== C2cd2, C2 domain-containing protein 2 in Mus musculus ==

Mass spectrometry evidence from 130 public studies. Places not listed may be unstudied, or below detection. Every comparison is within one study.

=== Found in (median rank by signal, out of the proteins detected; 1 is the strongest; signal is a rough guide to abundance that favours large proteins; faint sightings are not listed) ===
* IMG microglial cells; rank 300 of 8100 (1 study)
* hepatocytes; rank 1800 of 6600 (3 studies, 1600 to 1900)
* glomerular endothelial cells; rank 1600 of 4000 (1 study)
* liver; rank 2000 of 5300 (63 studies, middle half 1700 to 2400)
* kidney glomerulus; rank 2900 of 8800 (1 study)
* quadriceps muscle; rank 2100 of 4700 (2 studies, 1900 to 2400)
* liver endothelial cells; rank 2000 of 4100 (1 study)
* gastrocnemius muscle; rank 2000 of 3800 (4 studies, 1200 to 2300)
* dorsal root ganglion; rank 3100 of 7900 (3 studies, 2100 to 4400)
* kidney tubules; rank 2700 of 6100 (2 studies, 2500 to 3000)
* MIN6 cells; rank 3200 of 8300 (1 study)
* glomeruli; rank 3600 of 9700 (1 study)
* diaphragm; rank 2900 of 6100 (1 study)
* muscle; rank 2300 of 3500 (1 study)
* skeletal muscle; rank 2400 of 3700 (6 studies, 1400 to 3900)
* primary hepatocytes; rank 2800 of 4900 (2 studies, 2700 to 3000)
* aorta; rank 2900 of 4800 (1 study)
* liver sinusoidal endothelial cells; rank 3400 of 6500 (1 study)
* pancreas; rank 3600 of 7400 (2 studies, 2500 to 4800)
* brain endothelial cells; rank 3600 of 7200 (1 study)
* kidney; rank 3500 of 6700 (6 studies, 2600 to 4700)
* lung; rank 3800 of 7900 (5 studies, 3200 to 5200)
* GT1-7 cells; rank 2800 of 4200 (1 study)
* cancer-associated fibroblasts; rank 3300 of 5500 (1 study)
* brain; rank 4100 of 8100 (4 studies, 2700 to 4600)
* thalamus; rank 4300 of 8800 (1 study)
* glomerulus; rank 3700 of 6300 (3 studies, 2400 to 3800)
* brown adipose tissue; rank 3700 of 6300 (2 studies, 2100 to 5300)
* Ba/F3 cells; rank 3900 of 5700 (1 study)
* paw skin; rank 4500 of 6900 (2 studies, 4400 to 4500)
* sciatic nerve; rank 4600 of 7000 (3 studies, 3000 to 4600)
* embryonic fibroblasts; rank 4700 of 7300 (2 studies, 3700 to 5700)
* cerebellum; rank 4600 of 6900 (3 studies, 3300 to 4800)
* striatum; rank 5300 of 8800 (1 study)
* spleen; rank 4900 of 7600 (2 studies, 4300 to 5400)
* hippocampus; rank 5200 of 8400 (1 study)
* thoracic aorta; rank 5100 of 7900 (1 study)
* cerebral cortex; rank 5400 of 8600 (1 study)
* gonadal white adipocytes; rank 5200 of 7600 (1 study)
* visceral adipose tissue; rank 5700 of 8700 (1 study)
* subcutaneous adipose tissue; rank 5700 of 8700 (1 study)
* hepatoma cells; rank 5800 of 8600 (1 study)
* primary neurons; rank 6300 of 9200 (1 study)

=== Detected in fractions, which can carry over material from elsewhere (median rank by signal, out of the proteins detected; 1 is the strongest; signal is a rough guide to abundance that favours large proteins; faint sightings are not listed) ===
* liver, extracellular matrix; rank 220 of 2800 (1 study)
* bone marrow, membranes; rank 830 of 8500 (1 study)
* gonadal white adipocytes, culture medium; rank 1500 of 6900 (1 study)
* liver, cytoplasm; rank 1600 of 6600 (1 study)
* liver, nuclear extract; rank 1700 of 6500 (1 study)

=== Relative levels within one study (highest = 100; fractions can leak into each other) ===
* glomerular endothelial cells 100, mesangial cells 15, podocytes 14
* liver 100, brain 37, kidney 37
* liver 100, kidney 44, brain 30
* liver 100, skeletal muscle 66, lung 40, spleen 33, down to large intestine 15
* sciatic nerve 100, dorsal spinal cord 94, dorsal root ganglion 54, paw skin 47

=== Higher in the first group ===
* CD19+ B cells sorted from lymph nodes of adult C57BL/6 mice | LPS and IL-4 (24 h) vs naive | 1.6-fold (n=3)
* mouse embryonic fibroblasts and early iPSC colonies during reprogramming with Yamanaka factors | CYLD-deficient vs wild-type, day 3 of reprogramming | 1.5-fold (n=3)
* mouse embryonic fibroblasts and early iPSC colonies during reprogramming with Yamanaka factors | CYLD-deficient vs wild-type, day 4 of reprogramming | 1.7-fold (n=3)
* cultured mouse keratinocytes co-cultured with dermal fibroblasts | Foxn1 overexpression vs GFP control, both in normoxia | 1.5-fold
* kidney of C57BL/6J mice | 4 weeks vs 1 week of age | 1.8-fold (n=10)
* Lin-negative leukemia stem cells sorted from spleens of leukemic mice | Slc6a6 (TauT) knockout vs wild type | 1.8-fold (n=5)
* liver of male C57BL/6 mice | NPLC0393 vs no NPLC0393, both with CCl4 | 1.5-fold (n=3)
* liver of C57BL/6J mice | 4 weeks vs 1 week of age | 2.6-fold (n=10)
* oocytes isolated from mouse ovaries | postnatal day 5 vs day 2 | 2.6-fold (n=6)
* primary hepatocytes isolated from liver of adult male C57BL/6NTac mice and 2D-cultured vs liver of adult male C57BL/6NTac mice | 24 h 2D culture of primary hepatocytes vs whole liver | quantified only in Cultured 24 h (n=8)

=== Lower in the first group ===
* EpCAM+ colonic epithelial cells sorted from distal colon of C57BL/6 mice | wild-type C. rodentium-attached cells (6 dpi) vs uninfected | 1.6-fold (n=3)
* EpCAM+ colonic epithelial cells sorted from distal colon of C57BL/6 mice | CRM12 C. rodentium-attached cells (6 dpi) vs uninfected | 1.3-fold (n=3)
* mouse embryonic fibroblasts and early iPSC colonies during reprogramming with Yamanaka factors | day 3 vs day 0 of reprogramming, wild-type | 2.4-fold (n=3)
* mouse embryonic fibroblasts and early iPSC colonies during reprogramming with Yamanaka factors | day 3 vs day 0 of reprogramming, CYLD-deficient | 2-fold (n=3)
* gastrocnemius muscle of adult male mice | COX10 knockout vs wild type | 2.1-fold (n=3)
* medium conditioned for 24 h by gonadal white adipose tissue adipocytes from high-fat-diet-fed mice | medium from Atg7 knockout adipocytes vs medium from wild type adipocytes, both on high-fat diet | 1.9-fold (n=4)
* liver of male C57BL/6 mice | CCl4 vs olive oil control | 1.4-fold (n=3)
* livers of adult female mice after 24 h fasting | hepatocyte Tsc1 knockout with RagA GTP vs wild type | 1.7-fold (n=4)
* liver of mice | liver-specific Lonp1 knockout vs wild type | 1.5-fold (n=3)
* quiescent primary lung fibroblasts from mice, grown to confluence in culture | 32 °C vs 37 °C, both in 350 mOsm/l medium | 1.4-fold (n=2)

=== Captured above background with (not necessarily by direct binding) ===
* streptavidin pull-downs from L3-L5 dorsal root ganglia of adult mice fed biotin water | Advillin-Cre TurboID vs Cre-negative control, both given biotin water | quantified only in TurboID neurons (n=8)
* pull-downs with avidin beads from mouse liver lysate | RACK2 pull-down vs beads without RACK2, both with 10 uM KIKIC peptide | 3.5-fold (n=2)
* streptavidin pull-downs from sternocleidomastoid muscle of biotin-injected mice | neurofascin-155-TurboID proximity labelling vs no-TurboID control | quantified only in Nfasc-TurboID (n=2)

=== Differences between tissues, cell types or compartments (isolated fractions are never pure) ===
* Mus musculus | dorsal spinal cord vs dorsal root ganglia | 1.8-fold higher (n=6)
* Mus musculus | kidney vs brain | 1.4-fold higher (n=2)
* Mus musculus nuclear extract | kidney vs liver, ZT4 | 6.2-fold lower (n=3)
* Mus musculus nuclear extract | kidney vs liver, ZT7 | 6.6-fold lower (n=3)
* hepatocytes sorted by CD73 and E-cadherin from mouse liver | lobule layer 8 vs lobule layer 1 | 1.6-fold lower (n=5)
* Mus musculus | liver vs brain | 2.7-fold higher (n=2)
* Mus musculus | liver vs brain | 3.3-fold higher (n=2)
* Mus musculus nuclear extract | lung vs liver, ZT7 | 4.6-fold lower (n=3)
* Mus musculus | mesangial cells vs endothelial cells | 6.5-fold lower (n=5)
* Mus musculus | podocytes vs endothelial cells | 7.2-fold lower (n=5)

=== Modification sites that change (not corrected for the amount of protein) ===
* S514 phosphorylation (E9Q3C1): mouse 3T3-L1 adipocytes differentiated in culture | chronic insulin vs untreated, both insulin-stimulated | 2.5-fold lower (n=4)
* S514 phosphorylation (E9Q3C1): mouse 3T3-L1 adipocytes differentiated in culture | dexamethasone vs untreated, both insulin-stimulated | 2.1-fold higher (n=4)
* S649 phosphorylation (E9Q3C1): mouse 3T3-L1 adipocytes differentiated in culture | insulin (100 nM, 10 min) vs no insulin, in control cells | 2.1-fold lower (n=6)
* S649 phosphorylation (E9Q3C1): mouse 3T3-L1 adipocytes differentiated in culture | insulin (100 nM, 10 min) vs no insulin, in MPQ-treated cells | 1.9-fold lower (n=4)
* S649 phosphorylation (E9Q3C1): mouse 3T3-L1 adipocytes differentiated in culture | chronic insulin vs untreated, both insulin-stimulated | 1.7-fold lower (n=4)
* S649 phosphorylation (E9Q3C1): mouse 3T3-L1 adipocytes differentiated in culture | dexamethasone vs untreated, both insulin-stimulated | 1.6-fold higher (n=4)
* S649 phosphorylation (E9Q3C1): mouse Ba/F3 pro-B cells expressing JAK2 | ruxolitinib and EPO vs EPO alone, wild-type JAK2 | 1.8-fold higher (n=4)
* S649 phosphorylation (E9Q3C1): mouse embryonic stem cells (E14TG2a) differentiated towards epiblast-like cells | 72 h of epiblast-like cell induction vs untreated | 2.8-fold lower (n=4)
* S649 phosphorylation (E9Q3C1): mouse NMuMG mammary epithelial cells stably expressing the indicated construct | Fgfr2 lacking exon 18 fused to Bicc1 vs full-length Fgfr2 fused to Bicc1 | 1.8-fold lower (n=3)
* T472 phosphorylation (E9Q3C1): mouse 3T3-L1 adipocytes differentiated in culture | dexamethasone vs untreated, both insulin-stimulated | 1.6-fold higher (n=4)